Title: RCF3 (RNA-binding KH domain-containing protein RCF3) in Arabidopsis thaliana

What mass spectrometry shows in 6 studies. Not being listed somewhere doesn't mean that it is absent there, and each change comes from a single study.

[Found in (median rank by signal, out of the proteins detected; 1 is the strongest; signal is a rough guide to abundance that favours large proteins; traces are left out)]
• seedling [#2700 of 5400 (2 studies, 2600 to 2800)]
• whole plant [#7100 of 10000 (1 study)]

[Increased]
• phosphate vs phosphate-starved — Arabidopsis thaliana suspension cell cultures — quantified only in phosphate (n=4)

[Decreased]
• 24 h white light vs 0 h (etiolated) — whole seedlings of Arabidopsis thaliana Col-0 grown 3 days in the dark — 1.5-fold (n=3)

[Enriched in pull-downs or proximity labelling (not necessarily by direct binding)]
• GBPL3-TurboID-3HA pull-down vs wild-type control pull-down — streptavidin pull-downs from biotin-treated 7-day-old Arabidopsis thaliana seedlings — quantified only in GBPL3 bait (n=2)
• ACINUS-TurboID vs TurboID-YFP control — streptavidin pull-downs from 10-day-old Arabidopsis thaliana seedlings — 3.2-fold (n=3)
• PININ-TurboID vs TurboID-YFP control — streptavidin pull-downs from 10-day-old Arabidopsis thaliana seedlings — 7.4-fold (n=3)
• SR45-TurboID vs TurboID-YFP control — streptavidin pull-downs from 10-day-old Arabidopsis thaliana seedlings — 4.7-fold (n=3)